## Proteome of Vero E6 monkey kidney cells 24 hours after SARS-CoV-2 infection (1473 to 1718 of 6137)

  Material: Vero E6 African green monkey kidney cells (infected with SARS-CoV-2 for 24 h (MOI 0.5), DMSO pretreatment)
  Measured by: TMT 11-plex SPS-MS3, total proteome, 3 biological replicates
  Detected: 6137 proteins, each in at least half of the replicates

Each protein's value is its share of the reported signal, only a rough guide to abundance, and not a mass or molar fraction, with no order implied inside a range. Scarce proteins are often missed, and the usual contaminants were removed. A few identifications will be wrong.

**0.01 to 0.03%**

| Gene | Name |
| --- | --- |
| A0A0D9QXF7 | Proteasome subunit alpha type |
| A0A0D9R4K6 | Signal recognition particle 14 kDa protein |
| A0A0D9R8P8 | SAP domain-containing protein |
| A0A0D9RD68 | Parathymosin |
| A0A0D9REC3 | Ig-like domain-containing protein |
| A0A0D9RHG5 | Family with sequence similarity 98 member A |
| A0A0D9RW73 | 3-oxoacid CoA-transferase 1 |
| A0A0D9RWY2 | MGS domain-containing protein |
| A0A0D9S4R6 | KOW domain-containing protein |
| A0A0D9S9Q0 | Small ribosomal subunit protein bS16m |
| A0A0D9SAS7 | PX domain-containing protein |
| A0A0D9SCQ7 | TAR DNA-binding protein 43 |
| A0A0D9SD63 | Tr-type G domain-containing protein |
| A0A0D9SDL2 | BMP-2-inducible protein kinase C-terminal domain-containing protein |
| ABCC4 | ATP binding cassette subfamily C member 4 |
| ABCD3 | ATP binding cassette subfamily D member 3 |
| ABCF1 | ATP binding cassette subfamily F member 1 |
| ACADSB | Acyl-CoA dehydrogenase short/branched chain |
| ACAT1 | Acetyl-CoA acetyltransferase 1 |
| ACTR1A | Actin related protein 1A |
| ADAMTS1 | ADAM metallopeptidase with thrombospondin type 1 motif 1 |
| ADNP | Activity dependent neuroprotector homeobox |
| AIMP1 | Aminoacyl tRNA synthetase complex interacting multifunctional protein 1 |
| AK1 | Adenylate kinase isoenzyme 1 |
| AKAP8 | A-kinase anchoring protein 8 |
| ALDH1B1 | Aldehyde dehydrogenase 1 family member B1 |
| ALG2 | ALG2 alpha-1,3/1,6-mannosyltransferase |
| ANK2 | Ankyrin 2 |
| ANLN | Anillin actin binding protein |
| AP1B1 | AP complex subunit beta |
| ARFIP1 | ADP ribosylation factor interacting protein 1 |
| ARGLU1 | Arginine and glutamate rich 1 |
| ARHGAP1 | Rho GTPase activating protein 1 |
| ARHGEF1 | Rho guanine nucleotide exchange factor 1 |
| ARMCX3 | Armadillo repeat containing X-linked 3 |
| ARPC5L | Actin-related protein 2/3 complex subunit 5 |
| ASNS | Asparagine synthetase [glutamine-hydrolyzing] |
| ATP1B1 | Sodium/potassium-transporting ATPase subunit beta |
| ATP5PB | ATP synthase peripheral stalk-membrane subunit b |
| BCAT1 | Branched-chain-amino-acid aminotransferase |
| BICD2 | BICD cargo adaptor 2 |
| BZW1 | Basic leucine zipper and W2 domains 1 |
| C11orf58 | Chromosome 11 open reading frame 58 |
| CACTIN | Cactin, spliceosome C complex subunit |
| CAMK2G | Calcium/calmodulin dependent protein kinase II gamma |
| CAPRIN1 | Cell cycle associated protein 1 |
| CBX5 | Chromobox 5 |
| CCDC25 | Coiled-coil domain containing 25 |
| CCDC47 | Coiled-coil domain containing 47 |
| CCNT1 | Cyclin T1 |
| CD151 | Tetraspanin |
| CHAF1B | Chromatin assembly factor 1 subunit B |
| CHD3 | Chromodomain helicase DNA binding protein 3 |
| CHMP4A | Charged multivesicular body protein 4A |
| CHUK | Component of inhibitor of nuclear factor kappa B kinase complex |
| CIAPIN1 | Anamorsin |
| CIT | Citron Rho-interacting kinase |
| CNN1 | Calponin |
| CNOT10 | CCR4-NOT transcription complex subunit 10 |
| CNPY2 | Canopy FGF signaling regulator 2 |
| COLGALT1 | Collagen beta(1-O)galactosyltransferase 1 |
| COMT | Catechol O-methyltransferase |
| COPG2 | Coatomer subunit gamma |
| COPS3 | COP9 signalosome subunit 3 |
| COX5A | Cytochrome c oxidase subunit 5A |
| CRELD1 | Cysteine rich with EGF like domains 1 |
| CSPG4 | Chondroitin sulfate proteoglycan 4 |
| CYP51A1 | Cytochrome P450 family 51 subfamily A member 1 |
| DDX23 | DEAD-box helicase 23 |
| DFFA | DNA fragmentation factor subunit alpha |
| DIS3L2 | DIS3-like exonuclease 2 |
| DNAJA3 | DnaJ heat shock protein family (Hsp40) member A3 |
| DNAJC7 | DnaJ heat shock protein family (Hsp40) member C7 |
| DNMT1 | DNA (cytosine-5)-methyltransferase |
| DPP4 | Dipeptidyl peptidase 4 |
| DPP9 | Dipeptidyl peptidase 9 |
| DPYD | Dihydropyrimidine dehydrogenase |
| DPYSL2 | Dihydropyrimidinase like 2 |
| DUSP3 | Dual specificity protein phosphatase |
| EGFR | Receptor protein-tyrosine kinase |
| EHHADH | Enoyl-CoA hydratase and 3-hydroxyacyl CoA dehydrogenase |
| EIF2A | Eukaryotic translation initiation factor 2A |
| EIF3M | Eukaryotic translation initiation factor 3 subunit M |
| EIF4E | Eukaryotic translation initiation factor 4E |
| EMC7 | ER membrane protein complex subunit 7 |
| EMD | Emerin |
| ENOPH1 | Enolase-phosphatase E1 |
| EPB41L2 | Erythrocyte membrane protein band 4.1 like 2 |
| EPCAM | Epithelial cell adhesion molecule |
| EXOC2 | Exocyst complex component 2 |
| EXOSC10 | Exosome component 10 |
| EXOSC4 | Exosome component 4 |
| FAF1 | Fas associated factor 1 |
| FAM114A1 | Family with sequence similarity 114 member A1 |
| FAM120C | Family with sequence similarity 120C |
| FKBP10 | Peptidylprolyl isomerase |
| FKBP15 | Peptidylprolyl isomerase |
| FN3KRP | Fructosamine 3 kinase related protein |
| FSTL1 | Follistatin like 1 |
| GABARAP | GABA type A receptor-associated protein |
| GATD1 | Glutamine amidotransferase like class 1 domain containing 1 |
| GFPT1 | Glutamine--fructose-6-phosphate transaminase 1 |
| GM2A | GM2 ganglioside activator |
| GOT2 | Aspartate aminotransferase |
| GTF2F2 | General transcription factor IIF subunit 2 |
| GUK1 | Guanylate kinase 1 |
| HCCS | Cytochrome c heme lyase |
| HDAC6 | Histone deacetylase 6 |
| HDGF | Heparin binding growth factor |
| HEATR3 | HEAT repeat containing 3 |
| HSDL2 | Hydroxysteroid dehydrogenase like 2 |
| HSP90AA1 | HATPase_c domain-containing protein |
| HSPG2 | Heparan sulfate proteoglycan 2 |
| IDH3G | Isocitrate dehydrogenase |
| IGF2 | Insulin like growth factor 2 |
| IPO11 | Importin 11 |
| ITGA1 | Integrin subunit alpha 1 |
| ITGA5 | Integrin subunit alpha 5 |
| JPT2 | Jupiter microtubule associated homolog 2 |
| KIF15 | Kinesin family member 15 |
| KIFAP3 | Kinesin associated protein 3 |
| KLC4 | Kinesin light chain 4 |
| KRR1 | KRR1 small subunit processome component |
| KYNU | Kynureninase |
| LEMD3 | LEM domain containing 3 |
| LMNB2 | Lamin B2 |
| LPCAT1 | Lysophosphatidylcholine acyltransferase 1 |
| LRRFIP1 | LRR binding FLII interacting protein 1 |
| LTA4H | Leukotriene A(4) hydrolase |
| M6PR | Mannose-6-phosphate receptor, cation dependent |
| MOB1B | MOB kinase activator 1B |
| MRE11 | Double-strand break repair protein |
| MRPL46 | Mitochondrial ribosomal protein L46 |
| MRPL50 | Mitochondrial ribosomal protein L50 |
| MRPS10 | Mitochondrial ribosomal protein S10 |
| MRPS12 | Mitochondrial ribosomal protein S12 |
| MRTFB | Myocardin related transcription factor B |
| MTERF3 | Mitochondrial transcription termination factor 3 |
| MTHFS | 5-formyltetrahydrofolate cyclo-ligase |
| MTX2 | Metaxin 2 |
| NAPRT | Nicotinate phosphoribosyltransferase |
| NCAM1 | Neural cell adhesion molecule 1 |
| NCAPD3 | Condensin-2 complex subunit D3 |
| NCLN | Nicalin |
| NDRG1 | N-myc downstream regulated 1 |
| NDUFC2 | NADH dehydrogenase [ubiquinone] 1 subunit C2 |
| NEDD1 | NEDD1 gamma-tubulin ring complex targeting factor |
| NELFB | Negative elongation factor complex member B |
| NOC2L | NOC2 like nucleolar associated transcriptional repressor |
| NOC3L | Nucleolar complex protein 3 homolog |
| NOL10 | Nucleolar protein 10 |
| NOL7 | Nucleolar protein 7 |
| NUDC | Nuclear distribution C, dynein complex regulator |
| NUP37 | Nucleoporin 37 |
| OCRL | OCRL inositol polyphosphate-5-phosphatase |
| OSBPL3 | Oxysterol-binding protein |
| OTULIN | OTU deubiquitinase with linear linkage specificity |
| PAIP2 | Poly(A) binding protein interacting protein 2 |
| PAK1IP1 | PAK1 interacting protein 1 |
| PAPOLA | Poly(A) polymerase |
| PDCD6 | Programmed cell death 6 |
| PDE12 | Phosphodiesterase 12 |
| PFDN5 | Prefoldin subunit 5 |
| PGP | Phosphoglycolate phosphatase |
| PHB2 | Prohibitin |
| PHF3 | PHD finger protein 3 |
| PIK3CB | Phosphatidylinositol-4,5-bisphosphate 3-kinase catalytic subunit beta |
| PIPOX | Pipecolic acid and sarcosine oxidase |
| PNO1 | Partner of NOB1 homolog |
| POFUT1 | Protein O-fucosyltransferase 1 |
| POLR2E | RNA polymerase II subunit E |
| PON2 | Paraoxonase 2 |
| PPIF | Peptidyl-prolyl cis-trans isomerase |
| PPP1R10 | Protein phosphatase 1 regulatory subunit 10 |
| PPP1R9A | Protein phosphatase 1 regulatory subunit 9A |
| PPP2R2A | Serine/threonine-protein phosphatase 2A 55 kDa regulatory subunit B |
| PRKAB1 | Protein kinase AMP-activated non-catalytic subunit beta 1 |
| PRMT3 | Protein arginine methyltransferase 3 |
| PSMB1 | Proteasome subunit beta |
| PSMC4 | Proteasome 26S subunit, ATPase 4 |
| PSMD12 | Proteasome 26S subunit, non-ATPase 12 |
| PSMD9 | PDZ domain-containing protein |
| PSPH | Phosphoserine phosphatase |
| PTPRK | Protein tyrosine phosphatase receptor type K |
| PUM1 | Pumilio RNA binding family member 1 |
| RAB10 | RAB10, member RAS oncogene family |
| RAB12 | RAB12, member RAS oncogene family |
| RAB6B | RAB6B, member RAS oncogene family |
| RABGGTA | Rab geranylgeranyltransferase subunit alpha |
| RAD21 | RAD21 cohesin complex component |
| RBM17 | RNA binding motif protein 17 |
| RBM25 | RNA binding motif protein 25 |
| RBM39 | RNA binding motif protein 39 |
| RCN1 | Reticulocalbin 1 |
| RFC5 | Replication factor C subunit 5 |
| ROCK2 | Rho-associated protein kinase |
| RPL24 | Ribosomal protein L24 |
| RPLP0 | 60S acidic ribosomal protein P0 |
| RPS15 | Ribosomal protein S15 |
| S100A13 | S100 calcium binding protein A13 |
| SART1 | Spliceosome associated factor 1, recruiter of U4/U6.U5 tri-snRNP |
| SDC2 | Syndecan |
| SEC11A | Signal peptidase complex catalytic subunit SEC11 |
| SEC13 | SEC13 homolog, nuclear pore and COPII coat complex component |
| SEH1L | SEH1 like nucleoporin |
| SEPTIN10 | Septin 10 |
| SERPINB1 | Serpin family B member 1 |
| SESTD1 | SEC14 and spectrin domain containing 1 |
| SF3A2 | Splicing factor 3a subunit 2 |
| SLC16A3 | Solute carrier family 16 member 3 |
| SNCA | Alpha-synuclein |
| SNTB2 | Syntrophin beta 2 |
| SNX9 | Sorting nexin |
| SPC25 | SPC25 component of NDC80 kinetochore complex |
| SPG7 | SPG7 matrix AAA peptidase subunit, paraplegin |
| SRSF1 | Serine/arginine-rich splicing factor 1 |
| SRSF9 | Serine and arginine rich splicing factor 9 |
| STRN4 | Striatin 4 |
| SUCLG1 | Succinate--CoA ligase |
| SYMPK | Symplekin |
| SYNPO | Synaptopodin |
| TAFA4 | TAFA chemokine like family member 4 |
| TAGLN | Transgelin |
| TEAD1 | TEA domain transcription factor 1 |
| THRAP3 | Thyroid hormone receptor associated protein 3 |
| TMED9 | Transmembrane p24 trafficking protein 9 |
| TTC4 | Tetratricopeptide repeat domain 4 |
| TYW3 | tRNA-yW synthesizing protein 3 homolog |
| U2AF1 | U2 small nuclear RNA auxiliary factor 1 |
| UBA3 | Ubiquitin like modifier activating enzyme 3 |
| UBASH3B | Ubiquitin associated and SH3 domain containing B |
| UBR5 | Ubiquitin protein ligase E3 component n-recognin 5 |
| UFD1 | Ubiquitin recognition factor in ER associated degradation 1 |
| USP13 | Ubiquitin carboxyl-terminal hydrolase |
| UTP3 | UTP3 small subunit processome component |
| VAPA | VAMP associated protein A |
| VCAM1 | Vascular cell adhesion molecule 1 |
| VPS28 | Vacuolar protein sorting-associated protein 28 homolog |
| VPS35 | Vacuolar protein sorting-associated protein 35 |
| WASHC4 | WASH complex subunit 4 |
| WDR45B | WD repeat domain 45B |
| YTHDC1 | YTH domain containing 1 |
| YTHDF1 | YTH N6-methyladenosine RNA binding protein 1 |
| YTHDF3 | YTH N6-methyladenosine RNA binding protein 3 |
| ZFAND1 | Zinc finger AN1-type containing 1 |
| ZFR | Zinc finger RNA binding protein |